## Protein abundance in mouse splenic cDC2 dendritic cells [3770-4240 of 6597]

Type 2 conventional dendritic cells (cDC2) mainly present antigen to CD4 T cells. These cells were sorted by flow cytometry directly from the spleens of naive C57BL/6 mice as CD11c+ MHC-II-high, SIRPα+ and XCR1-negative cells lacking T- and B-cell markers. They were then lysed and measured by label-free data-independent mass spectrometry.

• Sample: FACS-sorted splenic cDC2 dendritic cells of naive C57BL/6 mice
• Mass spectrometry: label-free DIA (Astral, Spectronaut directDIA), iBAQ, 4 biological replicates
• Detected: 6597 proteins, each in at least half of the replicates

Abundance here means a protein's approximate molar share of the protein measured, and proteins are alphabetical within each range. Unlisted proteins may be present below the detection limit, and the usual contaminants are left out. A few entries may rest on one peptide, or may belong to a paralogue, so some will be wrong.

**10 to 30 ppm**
• Afadin (Afdn)
• N(4)-(beta-N-acetylglucosaminyl)-L-asparaginase (Aga)
• Axin interactor, dorsalization-associated protein (Aida)
• A-kinase anchor protein 10, mitochondrial (Akap10)
• Aldehyde dehydrogenase 1A1 (Aldh1a1)
• Alpha-ketoglutarate-dependent dioxygenase alkB homolog 3 (Alkbh3)
• E3 ubiquitin-protein ligase AMFR (Amfr)
• Anaphase-promoting complex subunit 4 (Anapc4)
• Ankyrin repeat and MYND domain-containing protein 2 (Ankmy2)
• Anoctamin-6 (Ano6)
• ADP-ribosylation factor 2 (Arf2)
• ADP-ribosylation factor GTPase-activating protein 3 (Arfgap3)
• Brefeldin A-inhibited guanine nucleotide-exchange protein 2 (Arfgef2)
• Rho GTPase-activating protein 26 (Arhgap26)
• Rho GTPase-activating protein 6 (Arhgap6)
• Rho guanine nucleotide exchange factor 18 (Arhgef18)
• AT-rich interactive domain-containing protein 3A (Arid3a)
• E3 ubiquitin-protein ligase ARIH2 (Arih2)
• Arrestin domain-containing protein 1 (Arrdc1)
• Ankyrin repeat and SOCS box protein 6 (Asb6)
• Activating signal cointegrator 1 complex subunit 1 (Ascc1)
• ATPase family AAA domain-containing protein 2 (Atad2)
• Atlastin-2 (Atl2)
• Phospholipid-transporting ATPase 11C (Atp11c)
• ATP synthase mitochondrial F1 complex assembly factor 1 (Atpaf1)
• Late secretory pathway protein AVL9 homolog (Avl9)
• Beta-1,4-galactosyltransferase 1 (B4galt1)
• Branched-chain alpha-ketoacid dehydrogenase kinase (Bckdk)
• Apoptosis facilitator Bcl-2-like protein 14 (Bcl2l14)
• Breakpoint cluster region protein (Bcr)
• Baculoviral IAP repeat-containing protein 2 (Birc2)
• Tyrosine-protein kinase Blk (Blk)
• Biogenesis of lysosome-related organelles complex 1 subunit 1 (Bloc1s1)
• BMP-2-inducible protein kinase (Bmp2k)
• BolA-like protein 2 (Bola2)
• Golgi-resident adenosine 3',5'-bisphosphate 3'-phosphatase (Bpnt2)
• Integrator complex assembly factor BRAT1 (Brat1)
• Bromodomain-containing protein 1 (Brd1)
• Bromodomain-containing protein 8 (Brd8)
• Breast cancer metastasis-suppressor 1 homolog (Brms1)
• Breast cancer metastasis-suppressor 1-like protein (Brms1l)
• BSD domain-containing protein 1 (Bsdc1)
• ADP-ribosyl cyclase/cyclic ADP-ribose hydrolase 2 (Bst1)
• C2 domain-containing protein 5 (C2cd5)
• Splicing factor Cactin (Cactin)
• Calcium-regulated heat stable protein 1 (Carhsp1)
• Protein CBFA2T3 (Cbfa2t3)
• Chromobox protein homolog 8 (Cbx8)
• Coiled-coil domain-containing protein 102A (Ccdc102a)
• Coiled-coil domain-containing protein 127 (Ccdc127)
• Coiled-coil domain-containing protein 137 (Ccdc137)
• E9Q4Coiled-coil domain containing 71 like (Ccdc71l)
• Coiled-coil domain-containing protein 97 (Ccdc97)
• Cyclin-H (Ccnh)
• T-cell surface antigen CD2 (Cd2)
• T-cell surface glycoprotein CD3 delta chain (Cd3d)
• CD5 antigen-like (Cd5l)
• Serine/threonine-protein kinase MRCK beta (Cdc42bpb)
• Cell division cycle-associated 7-like protein (Cdca7l)
• Borealin (Cdca8)
• Chromodomain Y-like protein (Cdyl)
• Chromodomain Y-like protein 2 (Cdyl2)
• Centrosomal protein of 41 kDa (Cep41)
• Centrosomal protein of 63 kDa (Cep63)
• Cilia- and flagella-associated protein 36 (Cfap36)
• Chromodomain-helicase-DNA-binding protein 1 (Chd1)
• Chromodomain-helicase-DNA-binding protein 1-like (Chd1l)
• Chromodomain-helicase-DNA-binding protein 2 (Chd2)
• Chromodomain-helicase-DNA-binding protein 8 (Chd8)
• Rab proteins geranylgeranyltransferase component A 1 (Chm)
• Chloride channel CLIC-like protein 1 (Clcc1)
• C-type lectin domain family 12 member A (Clec12a)
• CAP-Gly domain-containing linker protein 2 (Clip2)
• Lipid scramblase CLPTM1L (Clptm1l)
• CKLF-like MARVEL transmembrane domain-containing protein 6 (Cmtm6)
• CCR4-NOT transcription complex subunit 11 (Cnot11)
• Conserved oligomeric Golgi complex subunit 1 (Cog1)
• Conserved oligomeric Golgi complex subunit 3 (Cog3)
• Catechol O-methyltransferase domain-containing protein 1 (Comtd1)
• Ubiquinone biosynthesis O-methyltransferase, mitochondrial (Coq3)
• Copine-2 (Cpne2)
• Complement receptor type 2 (Cr2)
• Carnitine O-acetyltransferase (Crat)
• CREB-regulated transcription coactivator 3 (Crtc3)
• Cystatin-B (Cstb)
• CST complex subunit CTC1 (Ctc1)
• CTD nuclear envelope phosphatase 1 (Ctdnep1)
• Cathepsin K (Ctsk)
• Cathepsin W (Ctsw)
• Cytoplasmic tRNA 2-thiolation protein 2 (Ctu2)
• CUE domain-containing protein 2 (Cuedc2)
• Cullin-4A (Cul4a)
• Transmembrane reductase CYB561D2 (Cyb561d2)
• Lanosterol 14-alpha demethylase (Cyp51a1)
• Cytohesin-interacting protein (Cytip)
• Uncharacterized protein C6orf47 homolog (D17h6s53e)
• Death domain-associated protein 6 (Daxx)
• DDB1- and CUL4-associated factor 11 (Dcaf11)
• Probable ATP-dependent RNA helicase DDX10 (Ddx10)
• Probable ATP-dependent RNA helicase DDX20 (Ddx20)
• ATP-dependent RNA helicase DDX51 (Ddx51)
• Microprocessor complex subunit DGCR8 (Dgcr8)
• Putative ATP-dependent RNA helicase DHX57 (Dhx57)
• Disco-interacting protein 2 homolog B (Dip2b)
• Divergent protein kinase domain 1A (Dipk1a)
• DnaJ homolog subfamily B member 4 (Dnajb4)
• DnaJ homolog subfamily C member 1 (Dnajc1)
• Mitochondrial import inner membrane translocase subunit TIM14 (Dnajc19)
• Dedicator of cytokinesis protein 4 (Dock4)
• Docking protein 2 (Dok2)
• UDP-N-acetylglucosamine--dolichyl-phosphate N-acetylglucosaminephosphotransferase (Dpagt1)
• Diphthine methyltransferase (Dph7)
• Dipeptidyl peptidase 2 (Dpp7)
• Dynein light chain Tctex-type 3 (Dynlt3)
• Dual specificity tyrosine-phosphorylation-regulated kinase 1A (Dyrk1a)
• Nondiscriminating glutamyl-tRNA synthetase EARS2, mitochondrial (Ears2)
• Eukaryotic translation initiation factor 1b (Eif1b)
• ER membrane protein complex subunit 4 (Emc4)
• Transcription and mRNA export factor ENY2 (Eny2)
• General transcription and DNA repair factor IIH helicase/translocase subunit XPB (Ercc3)
• DNA repair endonuclease XPF (Ercc4)
• Ergosterol biosynthetic protein 28 homolog (Erg28)
• Endoplasmic reticulum-Golgi intermediate compartment protein 2 (Ergic2)
• ESF1 homolog (Esf1)
• Electron transfer flavoprotein regulatory factor 1 (Etfrf1)
• Protein C-ets-1 (Ets1)
• Junctional adhesion molecule A (F11r)
• 40-kDa huntingtin-associated protein (F8a1)
• Fatty-acid amide hydrolase 1 (Faah)
• Fumarylacetoacetase (Fah)
• Protein FAM177A1 (Fam177a1)
• F-box/LRR-repeat protein 8 (Fbxl8)
• F-box only protein 28 (Fbxo28)
• F-box only protein 4 (Fbxo4)
• F-box only protein 7 (Fbxo7)
• Low affinity immunoglobulin gamma Fc region receptor III-A (Fcgr4)
• F-BAR domain only protein 2 (Fcho2)
• Four and a half LIM domains protein 1 (Fhl1)
• Flt3-interacting zinc finger protein 1 (Fiz1)
• 40S small subunit processome assembly factor 1 (Fsaf1)
• RNA-binding protein FXR2 (Fxr2)
• Lysosomal alpha-glucosidase (Gaa)
• Gamma-aminobutyric acid receptor-associated protein (Gabarap)
• GATA zinc finger domain-containing protein 1 (Gatad1)
• Non-lysosomal glucosylceramidase (Gba2)
• Guanylate-binding protein 5 (Gbp5)
• GRIP and coiled-coil domain-containing protein 1 (Gcc1)
• Lysophospholipase D GDPD1 (Gdpd1)
• GDP-D-glucose phosphorylase 1 (Gdpgp1)
• Gem-associated protein 5 (Gemin5)
• Golgi to ER traffic protein 4 homolog (Get4)
• ADP-ribosylation factor-binding protein GGA3 (Gga3)
• DNA replication complex GINS protein PSF3 (Gins3)
• Dihydroxyacetone phosphate acyltransferase (Gnpat)
• Vesicle transport protein GOT1B (Golt1b)
• G patch domain-containing protein 11 (Gpatch11)
• Phosphatidylinositol-glycan-specific phospholipase D (Gpld1)
• Progranulin (Grn)
• G-rich sequence factor 1 (Grsf1)
• Glutathione S-transferase Mu 5 (Gstm5)
• Transcription initiation factor IIA subunit 2 (Gtf2a2)
• General transcription factor 3C polypeptide 1 (Gtf3c1)
• Q3General transcription factor IIIC, polypeptide 3 (Gtf3c3)
• Granzyme B(G,H) (Gzmb)
• H-2 class I histocompatibility antigen, D-37 alpha chain (H2-T23)
• Very-long-chain (3R)-3-hydroxyacyl-CoA dehydratase 2 (Hacd2)
• HBS1-like protein (Hbs1l)
• Protein deacetylase HDAC6 (Hdac6)
• E3 ubiquitin-protein ligase HECTD1 (Hectd1)
• 3'-5' exoribonuclease HELZ2 (Helz2)
• Protein HGH1 homolog (Hgh1)
• Huntingtin-interacting protein 1 (Hip1)
• Hydroxymethylglutaryl-CoA synthase, cytoplasmic (Hmgcs1)
• Q80HMG box domain containing 4 (Hmgxb4)
• HSPB1-associated protein 1 (Hspbap1)
• Hyccin (Hycc1)
• Intercellular adhesion molecule 2 (Icam2)
• Alpha-L-iduronidase (Idua)
• Interferon-activable protein 205-A (Ifi205a)
• Interferon gamma receptor 1 (Ifngr1)
• Interleukin-18 (Il18)
• INO80 complex subunit B (Ino80b)
• INO80 complex subunit C (Ino80c)
• Integrator complex subunit 12 (Ints12)
• Integrator complex subunit 8 (Ints8)
• Importin-11 (Ipo11)
• Iron-sulfur cluster assembly enzyme ISCU (Iscu)
• Integrin alpha-V (Itgav)
• Integral membrane protein 2B (Itm2b)
• E3 ubiquitin-protein ligase Jade-2 (Jade2)
• Histone acetyltransferase KAT8 (Kat8)
• BTB/POZ domain-containing adapter for CUL3-mediated RhoA degradation protein 3 (Kctd10)
• 3-ketodihydrosphingosine reductase (Kdsr)
• Kelch-like ECH-associated protein 1 (Keap1)
• Protein KHNYN (Khnyn)
• Chromosome-associated kinesin KIF4 (Kif4)
• Kinesin-like protein KIFC1 (Kifc1)
• Krueppel-like factor 3 (Klf3)
• Kelch domain-containing protein 4 (Klhdc4)
• Kallikrein-1 (Klk1)
• Importin subunit alpha-1 (Kpna2)
• Protein KRI1 homolog (Kri1)
• Keratin, type II cytoskeletal 7 (Krt7)
• Protein KTI12 homolog (Kti12)
• Lysocardiolipin acyltransferase 1 (Lclat1)
• Lymphoid enhancer-binding factor 1 (Lef1)
• Leukocyte receptor cluster member 8 homolog (Leng8)
• RNA polymerase-associated protein LEO1 (Leo1)
• Lipoyl synthase, mitochondrial (Lias)
• Lymphocyte antigen 6C2 (Ly6c2)
• T-lymphocyte surface antigen Ly-9 (Ly9)
• Transcription factor MafK (Mafk)
• m-AAA protease-interacting protein 1, mitochondrial (Maip1)
• Endoplasmic reticulum mannosyl-oligosaccharide 1,2-alpha-mannosidase (Man1b1)
• Amine oxidase [flavin-containing] A (Maoa)
• Mitogen-activated protein kinase kinase kinase 3 (Map3k3)
• Mitogen-activated protein kinase kinase kinase 5 (Map3k5)
• Mitogen-activated protein kinase kinase kinase kinase 2 (Map4k2)
• Mediator of RNA polymerase II transcription subunit 17 (Med17)
• Mediator of RNA polymerase II transcription subunit 19 (Med19)
• Mediator of RNA polymerase II transcription subunit 20 (Med20)
• Mediator of RNA polymerase II transcription subunit 6 (Med6)
• Myocyte-specific enhancer factor 2C (Mef2c)
• Mitofusin-2 (Mfn2)
• Glutathione S-transferase 3, mitochondrial (Mgst3)
• Calcium uptake protein 2, mitochondrial (Micu2)
• E9Q2Mitotic deacetylase associated SANT domain protein (Mideas)
• Misshapen-like kinase 1 (Mink1)
• GATOR2 complex protein MIOS (Mios)
• Vacuolar fusion protein MON1 homolog B (Mon1b)
• Protein MON2 homolog (Mon2)
• DNA-3-methyladenine glycosylase (Mpg)
• M-phase phosphoprotein 8 (Mphosph8)
• Megakaryocyte and platelet inhibitory receptor G6b (Mpig6b)
• Melanoregulin (Mreg)
• MORF4 family-associated protein 1 (Mrfap1)
• Large ribosomal subunit protein bL12m (Mrpl12)
• Large ribosomal subunit protein uL2m (Mrpl2)
• Large ribosomal subunit protein uL3m (Mrpl3)
• Large ribosomal subunit protein uL30m (Mrpl30)
• Large ribosomal subunit protein mL51 (Mrpl51)
• Small ribosomal subunit protein uS3m (Mrps24)
• Small ribosomal subunit protein mS35 (Mrps35)
• Cytochrome b (Mt-Cyb)
• NADH-ubiquinone oxidoreductase chain 3 (mt-Nd3)
• Mitochondrial ribosome-associated GTPase 1 (Mtg1)
• Translation initiation factor IF-2, mitochondrial (Mtif2)
• Phosphatidylinositol-3,5-bisphosphate 3-phosphatase MTMR2 (Mtmr2)
• Phosphatidylinositol-3,5-bisphosphate 3-phosphatase MTMR3 (Mtmr3)
• Marginal zone B- and B1-cell-specific protein (Mzb1)
• N-alpha-acetyltransferase 35, NatC auxiliary subunit (Naa35)
• Nibrin (Nbn)
• NCK-interacting protein with SH3 domain (Nckipsd)
• Nuclear receptor coactivator 3 (Ncoa3)
• Protein NDRG1 (Ndrg1)
• Complex I intermediate-associated protein 30, mitochondrial (Ndufaf1)
• NADH dehydrogenase [ubiquinone] 1 beta subcomplex subunit 3 (Ndufb3)
• Adaptin ear-binding coat-associated protein 1 (Necap1)
• Endonuclease 8-like 1 (Neil1)
• Nuclear envelope integral membrane protein 1 (Nemp1)
• NF-kappa-B inhibitor beta (Nfkbib)
• Nuclear factor related to kappa-B-binding protein (Nfrkb)
• Nuclear transcription factor Y subunit beta (Nfyb)
• NF-kappa-B-activating protein (Nkap)
• NF-kappa-B inhibitor-interacting Ras-like protein 2 (Nkiras2)
• 60S ribosomal export protein NMD3 (Nmd3)
• Nicotinamide/nicotinic acid mononucleotide adenylyltransferase 1 (Nmnat1)
• Nucleolar protein 10 (Nol10)
• Ribosome biogenesis protein NOP53 (Nop53)
• NOP protein chaperone 1 (Nopchap1)
• Nuclear receptor subfamily 2 group C member 2 (Nr2c2)
• Nuclear speckle splicing regulatory protein 1 (Nsrp1)
• Neurotrophin-3 (Ntf3)
• N-terminal Xaa-Pro-Lys N-methyltransferase 1 (Ntmt1)
• Nucleoporin NUP188 (Nup188)
• 2'-5'-oligoadenylate synthase 3 (Oas3)
• Optic atrophy 3 protein homolog (Opa3)
• Oxysterol-binding protein-related protein 2 (Osbpl2)
• OTU domain-containing protein 4 (Otud4)
• MLV-related proviral Env polyprotein (P10404)
• Proton-activated chloride channel (Pacc1)
• Protein kinase C and casein kinase substrate in neurons protein 1 (Pacsin1)
• Polyadenylate-binding protein-interacting protein 2 (Paip2)
• PAN2-PAN3 deadenylation complex catalytic subunit Pan2 (Pan2)
• PAN2-PAN3 deadenylation complex subunit Pan3 (Pan3)
• Poly(ADP-ribose) glycohydrolase (Parg)
• Pyruvate carboxylase, mitochondrial (Pc)
• Programmed cell death protein 2 (Pdcd2)
• Peroxisomal trans-2-enoyl-CoA reductase (Pecr)
• Peroxisomal biogenesis factor 3 (Pex3)
• B2PHD finger protein 3 (Phf3)
• Phosphatidylinositol 4-kinase beta (Pi4kb)
• Phosphatidylinositol 4,5-bisphosphate 3-kinase catalytic subunit beta isoform (Pik3cb)
• Paired immunoglobulin-like receptor B (Pirb)
• Cytoplasmic phosphatidylinositol transfer protein 1 (Pitpnc1)
• Membrane-associated phosphatidylinositol transfer protein 1 (Pitpnm1)
• 1-phosphatidylinositol 4,5-bisphosphate phosphodiesterase gamma-1 (Plcg1)
• Inactive phospholipase C-like protein 2 (Plcl2)
• Plasminogen receptor (KT) (Plgrkt)
• Plexin-C1 (Plxnc1)
• Pancreatic lipase-related protein 2 (Pnliprp2)
• Pogo transposable element with ZNF domain (Pogz)
• Polymerase delta-interacting protein 2 (Poldip2)
• DNA-directed RNA polymerase I subunit RPA1 (Polr1a)
• DNA-directed RNA polymerases I and III subunit RPAC2 (Polr1d)
• DNA-directed RNA polymerase I subunit RPA34 (Polr1g)
• DNA-directed RNA polymerase II subunit GRINL1A (Polr2m)
• DNA-directed RNA polymerase III subunit RPC3 (Polr3c)
• Nuclear envelope pore membrane protein POM 121 (Pom121)
• Protein phosphatase 1M (Ppm1m)
• Serine/threonine-protein phosphatase 4 regulatory subunit 1 (Ppp4r1)
• PRA1 family protein 2 (Praf2)
• Proteoglycan 3 (Prg3)
• Proline-rich protein 14 (Prr14)
• PH and SEC7 domain-containing protein 4 (Psd4)
• Proteasome assembly chaperone 4 (Psmg4)
• Pentatricopeptide repeat-containing protein 2, mitochondrial (Ptcd2)
• Tyrosine-protein phosphatase non-receptor type 22 (Ptpn22)
• Tyrosine-protein phosphatase non-receptor type 9 (Ptpn9)
• Periodic tryptophan protein 2 homolog (Pwp2)
• UPF0711 protein C18orf21 homolog (Q5XFZ0)
• Uncharacterized protein C19orf47 homolog (Q8R3Y5)
• UPF0690 protein C1orf52 homolog (Q9CWU4)
• Glutaminyl-peptide cyclotransferase-like protein (Qpctl)
• Glutamyl-tRNA(Gln) amidotransferase subunit A, mitochondrial (Qrsl1)
• Queuine tRNA-ribosyltransferase accessory subunit 2 (Qtrt2)
• Ras-related protein Rab-19 (Rab19)
• Ras-related protein Rab-6B (Rab6b)
• Prenylated Rab acceptor protein 1 (Rabac1)
• Rab GTPase-activating protein 1 (Rabgap1)
• Rab GTPase-activating protein 1-like (Rabgap1l)
• Probable arginine--tRNA ligase, mitochondrial (Rars2)
• Ribokinase (Rbks)
• RNA-binding protein 45 (Rbm45)
• RING finger and CHY zinc finger domain-containing protein 1 (Rchy1)
• Retinol dehydrogenase 11 (Rdh11)
• Retinol dehydrogenase 12 (Rdh12)
• ATP-dependent DNA helicase Q1 (Recql)
• Receptor expression-enhancing protein 3 (Reep3)
• GTP-binding protein REM 1 (Rem1)
• MHC class II regulatory factor RFX1 (Rfx1)
• RILP-like protein 2 (Rilpl2)
• RAB7A-interacting MON1-CCZ1 complex subunit 1 (Rimoc1)
• Serine/threonine-protein kinase RIO1 (Riok1)
• Serine/threonine-protein kinase RIO3 (Riok3)
• Rho-related GTP-binding protein RhoE (Rnd3)
• E3 ubiquitin-protein ligase Rnf220 (Rnf220)
• Ribosomal protein S6 kinase beta-2 (Rps6kb2)
• D3Z0Round spermatid basic protein 1-like (Rsbn1l)
• Probable ribosome biogenesis protein RLP24 (Rsl24d1)
• NAD(P)H oxidoreductase RTN4IP1, mitochondrial (Rtn4ip1)
• Retinoic acid receptor RXR-alpha (Rxra)
• Protein S100-A10 (S100a10)
• SAM domain-containing protein SAMSN-1 (Samsn1)
• SR-related and CTD-associated factor 8 (Scaf8)
• Saccharopine dehydrogenase-like oxidoreductase (Sccpdh)
• Splicing regulator SDE2 (Sde2)
• 45 kDa calcium-binding protein (Sdf4)
• Protein transport protein Sec16A (Sec16a)
• Sentrin-specific protease 1 (Senp1)
• Sentrin-specific protease 3 (Senp3)
• Serine incorporator 3 (Serinc3)
• Alpha-1-antitrypsin 1-2 (Serpina1b)
• Histone-lysine N-methyltransferase SETD1A (Setd1a)
• Splicing factor 3B subunit 5 (Sf3b5)
• SAGA-associated factor 29 (Sgf29)
• SH2 domain-containing protein 1B (Sh2d1b)
• SH2 domain-containing protein 3C (Sh2d3c)
• Leucine-rich repeat protein SHOC-2 (Shoc2)
• Single Ig IL-1-related receptor (Sigirr)
• Sialic acid-binding Ig-like lectin 10 (Siglec10)
• NAD-dependent protein deacetylase sirtuin-1 (Sirt1)
• Solute carrier family 12 member 9 (Slc12a9)
• Monocarboxylate transporter 1 (Slc16a1)
• Neutral amino acid transporter B(0) (Slc1a5)
• Peroxisomal membrane protein PMP34 (Slc25a17)
• Mitochondrial thiamine pyrophosphate carrier (Slc25a19)
• Solute carrier family 25 member 45 (Slc25a45)
• Mitochondrial outer membrane protein SLC25A46 (Slc25a46)
• Sodium/nucleoside cotransporter 2 (Slc28a2)
• Solute carrier family 35 member E1 (Slc35e1)
• Probable RNA polymerase II nuclear localization protein SLC7A6OS (Slc7a6os)
• Antileukoproteinase (Slpi)
• Mothers against decapentaplegic homolog 1 (Smad1)
• Sphingomyelin phosphodiesterase 2 (Smpd2)
• Histone-lysine N-methyltransferase SMYD3 (Smyd3)
• Sortilin-related receptor (Sorl1)
• Sphingosine kinase 2 (Sphk2)
• Spectrin beta chain, erythrocytic (Sptb)
• Signal transducing adapter molecule 1 (Stam)
• Signal transducer and activator of transcription 4 (Stat4)
• Double-stranded RNA-binding protein Staufen homolog 1 (Stau1)
• Stromal interaction molecule 2 (Stim2)
• STE20/SPS1-related proline-alanine-rich protein kinase (Stk39)
• Syntaxin-17 (Stx17)
• Transport and Golgi organization 2 homolog (Tango2)
• Protein TASOR (Tasor)
• F-box-like/WD repeat-containing protein TBL1X (Tbl1x)
• FAST kinase domain-containing protein 4 (Tbrg4)
• Telomeric repeat-binding factor 1 (Terf1)
• Trans-Golgi network integral membrane protein 1 (Tgoln1)
• Fructose-2,6-bisphosphatase TIGAR (Tigar)
• Mitochondrial import inner membrane translocase subunit Tim22 (Timm22)
• Metalloproteinase inhibitor 3 (Timp3)
• Thymidine kinase, cytosolic (Tk1)
• Toll-like receptor 3 (Tlr3)
• Toll-like receptor 7 (Tlr7)
• Transmembrane emp24 domain-containing protein 11 (Tmed11)
• Protein TMED8 (Tmed8)
• Transmembrane protein 106B (Tmem106b)
• Transmembrane protein 126A (Tmem126a)
• Putative divalent cation/proton antiporter TMEM165 (Tmem165)
• Transmembrane protein 256 (Tmem256)
• Transmembrane protein 9B (Tmem9b)
• Tumor necrosis factor alpha-induced protein 8-like protein 1 (Tnfaip8l1)
• TNFAIP3-interacting protein 2 (Tnip2)
• Transportin-2 (Tnpo2)
• DNA topoisomerase 3-beta-1 (Top3b)
• Torsin-4A (Tor4a)
• Thiopurine S-methyltransferase (Tpmt)
• TNF receptor-associated factor 5 (Traf5)
• Tripartite motif-containing protein 12A (Trim12a)
• Tripartite motif-containing protein 30A (Trim30a)
• E3 ubiquitin-protein ligase TRIM33 (Trim33)
• E3 ubiquitin-protein ligase TRIM56 (Trim56)
• Tripartite motif-containing protein 59 (Trim59)
• tRNA dimethylallyltransferase (Trit1)
• tRNA (guanine(26)-N(2))-dimethyltransferase (Trmt1)
• Thiosulfate sulfurtransferase (Tst)
• Tetratricopeptide repeat protein 4 (Ttc4)
• Terminal uridylyltransferase 4 (Tut4)
• Terminal uridylyltransferase 7 (Tut7)
• Thioredoxin domain-containing protein 17 (Txndc17)
• Ubiquitin-associated domain-containing protein 1 (Ubac1)
• Ubiquitin-associated and SH3 domain-containing protein B (Ubash3b)
• Ubiquitin-conjugating enzyme E2 E1 (Ube2e1)
• Ubiquitin-conjugating enzyme E2 T (Ube2t)
• Ubiquitin-protein ligase E3C (Ube3c)
• Ubiquitin-like protein 4A (Ubl4a)
• Uridine-cytidine kinase 2 (Uck2)
• Ubiquinol-cytochrome c reductase complex assembly factor 1 (Uqcc1)
• Ubiquinol-cytochrome c reductase complex assembly factor 2 (Uqcc2)
• U6 snRNA phosphodiesterase 1 (Usb1)
• Vesicle transport protein USE1 (Use1)
• Small subunit processome component 20 homolog (Utp20)
• U3 small nucleolar RNA-associated protein 6 homolog (Utp6)
• Vesicle-associated membrane protein 5 (Vamp5)
• Valine--tRNA ligase, mitochondrial (Vars2)
• Vacuolar ATPase assembly protein VMA22 (Vma22)
• Vesicle transport through interaction with t-SNAREs homolog 1A (Vti1a)
• von Willebrand factor A domain-containing protein 8 (Vwa8)
• WD repeat-containing protein 41 (Wdr41)
• WD repeat domain phosphoinositide-interacting protein 3 (Wdr45b)
• WD repeat-containing protein 48 (Wdr48)
• WD repeat-containing protein 81 (Wdr81)
• WD repeat domain phosphoinositide-interacting protein 2 (Wipi2)
• Protein Wiz (Wiz)
• DNA repair protein complementing XP-A cells homolog (Xpa)
• Xaa-Pro aminopeptidase 3 (Xpnpep3)
• Tyrosine--tRNA ligase, mitochondrial (Yars2)
• Protein YIPF3 (Yipf3)
• YTH domain-containing family protein 1 (Ythdf1)
• AN1-type zinc finger protein 1 (Zfand1)
• E3 ubiquitin-protein ligase ZFP91 (Zfp91)
• Zinc finger protein-like 1 (Zfpl1)
• Zinc finger TRAF-type-containing protein 1 (Zftraf1)
• Zinc finger X-chromosomal protein (Zfx)
• Zinc finger CCCH-type with G patch domain-containing protein (Zgpat)
• Zinc finger MYND domain-containing protein 11 (Zmynd11)
• Zinc finger protein 668 (Znf668)
• Zinc finger protein 865 (Znf865)